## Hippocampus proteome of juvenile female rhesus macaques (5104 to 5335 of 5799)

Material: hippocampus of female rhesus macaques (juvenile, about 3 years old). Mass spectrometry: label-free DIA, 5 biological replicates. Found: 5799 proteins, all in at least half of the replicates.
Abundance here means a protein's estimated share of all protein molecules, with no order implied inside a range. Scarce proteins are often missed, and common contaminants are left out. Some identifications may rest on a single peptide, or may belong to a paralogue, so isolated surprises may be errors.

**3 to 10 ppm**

| id | protein name |
| --- | --- |
| A0A1D5QFK2 |  |
| A0A1D5QGJ6 |  |
| A0A1D5QK71 |  |
| A0A1D5QLD7 |  |
| A0A1D5QQV1 |  |
| A0A1D5QZ54 | CCHC-type domain-containing protein |
| A0A1D5R216 |  |
| A0A1D5R240 |  |
| A0A1D5RB05 |  |
| A0A1D5RFS0 |  |
| A0A1D5RID5 |  |
| A0A1D5RL41 |  |
| ALPL | Alkaline phosphatase |
| AMBP | Protein AMBP |
| CD36 | Platelet glycoprotein 4 |
| DERA | Deoxyribose-phosphate aldolase |
| DFFA | DNA fragmentation factor subunit alpha |
| DGKQ | Diacylglycerol kinase |
| DKC1 | H/ACA ribonucleoprotein complex subunit DKC1 |
| EGK_05731 | UPAR/Ly6 domain-containing protein |
| EGK_11784 | PDZ GRASP-type domain-containing protein |
| EGK_18301 | Protein PALS1 |
| ELAC2 | Zinc phosphodiesterase ELAC protein 2 |
| F6Y5F5 |  |
| F7AS16 |  |
| F7ERK5 |  |
| F7FKQ9 |  |
| F7HL19 |  |
| FADS2 | Acyl-CoA 6-desaturase |
| FHIP1B | FHF complex subunit HOOK-interacting protein 1B |
| FRMD4A | FERM domain containing 4A |
| FZD7 | Frizzled class receptor 7 |
| G7NEA2 |  |
| GABRA4 | Gamma-aminobutyric acid type A receptor subunit alpha4 |
| GADD45GIP1 | Large ribosomal subunit protein mL64 |
| GALT | Galactose-1-phosphate uridylyltransferase |
| H9EP98 |  |
| HERC1 | HECT-type E3 ubiquitin transferase |
| IGFBP5 | Insulin-like growth factor-binding protein 5 |
| IRF2BP2 | Interferon regulatory factor 2 binding protein 2 |
| ITGA7 | Integrin subunit alpha 7 |
| KCNIP2 | Potassium voltage-gated channel interacting protein 2 |
| KLHDC4 | Kelch domain-containing protein 4 isoform 1 |
| KRIT1 | Krev interaction trapped protein 1 |
| LAMC3 | Laminin subunit gamma-3 |
| MAPK8 | Stress-activated protein kinase JNK |
| MRPS22 | Mitochondrial ribosomal protein S22 |
| MYCBP | MYC binding protein |
| NCOA5 | Nuclear receptor coactivator 5 |
| NEK7 | NEK6-subfamily protein kinase |
| NUDT12 | NAD-capped RNA hydrolase NUDT12 |
| NUP214 | Nuclear pore complex protein Nup214 |
| OAS3 | 2'-5'-oligoadenylate synthase 3 |
| OTUD7A | ubiquitinyl hydrolase 1 |
| PCDH7 | Protocadherin-7 isoform c |
| PGS1 | CDP-diacylglycerol--glycerol-3-phosphate 3-phosphatidyltransferase |
| PHF14 | PHD finger protein 14 |
| PHLDB1 | Pleckstrin homology-like domain family B member 1 |
| POLRMT | DNA-directed RNA polymerase |
| PREX2 | Phosphatidylinositol 3,4,5-trisphosphate-dependent Rac exchanger 2 protein |
| PRKG1 | cGMP-dependent protein kinase |
| PRPF4 | U4/U6 small nuclear ribonucleoprotein Prp4 |
| PTS | 6-pyruvoyl tetrahydrobiopterin synthase |
| PWP1 | Periodic tryptophan protein 1 homolog |
| RBM12B | RNA-binding protein 12B |
| RNF181 | E3 ubiquitin-protein ligase RNF181 |
| RPAP3 | RNA polymerase II-associated protein 3 |
| SAT2 | Spermidine/spermine N1-acetyltransferase family member 2 |
| SERPINH1 | Serpin H1 |
| SLC9A3R2 | Na(+)/H(+) exchange regulatory cofactor NHE-RF2 isoform a |
| SLFN5 | Schlafen family member 5 |
| SLITRK3 | SLIT and NTRK like family member 3 |
| SLITRK5 | SLIT and NTRK like family member 5 |
| STAMBPL1 | AMSH-like protease |
| TMTC3 | Protein O-mannosyl-transferase TMTC3 |
| TRMT10C | tRNA methyltransferase 10 homolog C |
| TTC39B | Tetratricopeptide repeat protein 39B |
| TUBGCP2 | Gamma-tubulin complex component |
| TYW5 | tRNA wybutosine-synthesizing protein 5 |
| WDR47 | WD repeat-containing protein 47 isoform 3 |
| XPO4 | Exportin-4 |

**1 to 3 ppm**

| gene or accession | protein |
| --- | --- |
| A0A1D5Q2E0 |  |
| A0A1D5Q2U4 |  |
| A0A1D5Q2V2 |  |
| A0A1D5Q5X1 |  |
| A0A1D5Q6B5 |  |
| A0A1D5QAG0 |  |
| A0A1D5QBC4 | RNA-binding protein 3 |
| A0A1D5QBC9 |  |
| A0A1D5QCV6 |  |
| A0A1D5QHZ2 |  |
| A0A1D5QIQ3 |  |
| A0A1D5QKV1 |  |
| A0A1D5QP03 |  |
| A0A1D5QPH9 |  |
| A0A1D5QQS8 |  |
| A0A1D5QTR4 | High mobility group protein B3 |
| A0A1D5QZC0 |  |
| A0A1D5QZX3 |  |
| A0A1D5R1M7 |  |
| A0A1D5R473 |  |
| A0A1D5R5K9 |  |
| A0A1D5R9D8 |  |
| A0A1D5RAD9 |  |
| A0A1D5RAY5 |  |
| A0A1D5RG09 |  |
| A0A1D5RKV9 |  |
| ABHD3 | Phospholipase ABHD3 |
| ABTB3 | Ankyrin repeat- and BTB/POZ domain-containing protein 3 |
| ACOT11 | Acyl-CoA thioesterase 11 |
| AGFG2 | ArfGAP with FG repeats 2 |
| AKT1S1 | AKT1 substrate 1 |
| ALG3 | Dol-P-Man:Man(5)GlcNAc(2)-PP-Dol alpha-1,3-mannosyltransferase |
| ANKRD44 | Ankyrin repeat domain 44 |
| ANKS1A | Ankyrin repeat and SAM domain-containing protein 1A |
| AP5M1 | AP-5 complex subunit mu-1 |
| ARHGAP4 | Rho GTPase activating protein 4 |
| ARHGEF10L | Rho guanine nucleotide exchange factor 10-like protein |
| ARHGEF18 | Rho guanine nucleotide exchange factor 18 isoform b |
| ARMCX2 | Armadillo repeat containing X-linked 2 |
| BCAP31 | B-cell receptor-associated protein |
| BCAR1 | BCAR1 scaffold protein, Cas family member |
| BORCS6 | Uncharacterized protein |
| BPNT2 | Golgi-resident adenosine 3',5'-bisphosphate 3'-phosphatase |
| CARMIL3 | Capping protein, Arp2/3 and myosin-I linker protein 3 |
| CC2D1B | Coiled-coil and C2 domain-containing protein 1B |
| CCDC88A | Coiled-coil domain containing 88A |
| CD151 | Tetraspanin |
| CDK18 | cyclin-dependent kinase |
| CHCHD5 | Coiled-coil-helix-coiled-coil-helix domain containing 5 |
| CIAO3 | Cytosolic iron-sulfur assembly component 3 |
| CNST | Consortin, connexin sorting protein |
| COQ4 | Ubiquinone biosynthesis protein COQ4 homolog, mitochondrial |
| DENND5B | DENN domain containing 5B |
| DHRS13 | Dehydrogenase/reductase SDR family member 13 |
| DISP2 | Protein dispatched homolog 2 |
| DPP8 | dipeptidyl-peptidase IV |
| DTNB | Dystrobrevin |
| DTYMK | Thymidylate kinase |
| EGK_05753 | CLIP-associating protein 1 |
| EGK_06282 | Nucleoporin Nup160 |
| EGK_06931 | SID1 transmembrane family member 2 |
| EGK_07808 | IF rod domain-containing protein |
| EGK_09644 | CUGBP Elav-like family member 4 |
| EGK_10298 | Anoctamin |
| EGK_11884 | Phosphatidylinositol 4,5-bisphosphate 3-kinase catalytic subunit alpha isoform |
| EGK_12806 | Metallothionein |
| EGK_13859 | Protein FAM126A |
| EGK_13890 | D-ribitol-5-phosphate cytidylyltransferase |
| EGK_19345 | Protein scribble homolog |
| EGK_19744 | J domain-containing protein |
| EML6 | EMAP like 6 |
| ENPP2 | Autotaxin |
| EXD2 | Exonuclease 3'-5' domain-containing protein 2 |
| F5A875 | High affinity immunoglobulin gamma Fc receptor I |
| F6RCZ5 |  |
| F6RLG5 |  |
| F6Z7B1 |  |
| F7EFW1 | Ectonucleoside triphosphate diphosphohydrolase 1 |
| F7ESS2 |  |
| F7G828 |  |
| F7HLC7 |  |
| FGFR1 | Fibroblast growth factor receptor |
| FRMD8 | FERM domain-containing protein 8 |
| GALNS | N-acetylgalactosamine-6-sulfatase |
| GAN | Gigaxonin |
| GANC | Glucosidase alpha, neutral C |
| GC | Vitamin D-binding protein |
| GLMN | Glomulin, FKBP associated protein |
| GMPR | GMP reductase |
| H9H2M7 |  |
| IFI16 | Interferon gamma inducible protein 16 |
| IKBKG | NF-kappa-B essential modulator |
| IMPDH1 | Inosine-5'-monophosphate dehydrogenase |
| ISG15 | Ubiquitin-like protein ISG15 |
| ITGA9 | Integrin alpha-9 |
| ITIH5 | Inter-alpha-trypsin inhibitor heavy chain H5 isoform 1 |
| KIDINS220 | Kinase D interacting substrate 220 |
| KTI12 | Protein KTI12 homolog |
| LRP1B | Low-density lipoprotein receptor-related protein 1B |
| MAP3K4 | Mitogen-activated protein kinase kinase kinase 4 |
| MRPS18C | Small ribosomal subunit protein bS18m |
| MSH6 | DNA mismatch repair protein |
| MTMR12 | Myotubularin-related protein 12 |
| NAA20 | N-alpha-acetyltransferase 20 |
| NACC1 | Nucleus accumbens associated 1 |
| NBEAL1 | Neurobeachin like 1 |
| NFIX | Nuclear factor 1 |
| NKIRAS2 | NF-kappa-B inhibitor-interacting Ras-like protein 2 |
| NOA1 | Nitric oxide associated 1 |
| NUP107 | Nuclear pore complex protein |
| NUP93 | Nuclear pore complex protein Nup93 |
| PALLD | Myopalladin |
| PGAP4 | Post-GPI attachment to proteins GalNAc transferase 4 |
| PLXDC2 | Plexin domain containing 2 |
| RHPN2 | Rhophilin-2 |
| RMDN2 | Regulator of microtubule dynamics protein 2 |
| RPRD1B | Regulation of nuclear pre-mRNA domain-containing protein |
| RWDD3 | RWD domain containing 3 |
| SBF2 | SET binding factor 2 |
| SCAP | Sterol regulatory element-binding protein cleavage-activating protein |
| SEC24A | SEC24 homolog A, COPII coat complex component |
| SERPINC1 | Antithrombin-III |
| SLC16A1 | Monocarboxylate transporter 1 |
| SLC25A40 | Mitochondrial glutathione transporter SLC25A40 |
| SLC4A8 | Anion exchange protein |
| SMARCD1 | SWI/SNF related, matrix associated, actin dependent regulator of chromatin, subfamily d, member 1 |
| SNAP47 | Synaptosomal-associated protein 47 |
| SPEG | Striated muscle enriched protein kinase |
| STK25 | non-specific serine/threonine protein kinase |
| SYMPK | Symplekin |
| TAFA1 | Protein FAM19A1 |
| TFE3 | Transcription factor E3 |
| TIMM22 | Mitochondrial import inner membrane translocase subunit TIM22 |
| TMED1 | Transmembrane p24 trafficking protein 1 |
| TMEM143 | Transmembrane protein 143 |
| TMEM178A | Transmembrane protein 178A |
| TMEM68 | Transmembrane protein 68 |
| TMLHE | Trimethyllysine dioxygenase, mitochondrial |
| TNFRSF21 | Tumor necrosis factor receptor superfamily member 21 |
| TSSC4 | U5 small nuclear ribonucleoprotein TSSC4 |
| TTYH3 | Protein tweety homolog |
| UFSP2 | Ufm1-specific protease 2 |
| UGT8 | 2-hydroxyacylsphingosine 1-beta-galactosyltransferase |
| UNC119B | Protein unc-119 homolog B |
| UNK | Unk zinc finger |
| UPF3B | UPF3B regulator of nonsense mediated mRNA decay |
| USP25 | Ubiquitin carboxyl-terminal hydrolase 25 |
| USP43 | ubiquitinyl hydrolase 1 |
| VTI1A | Vesicle transport through interaction with t-SNAREs homolog 1A |
| XPO5 | Exportin-5 |
| YY1 | YY1 transcription factor |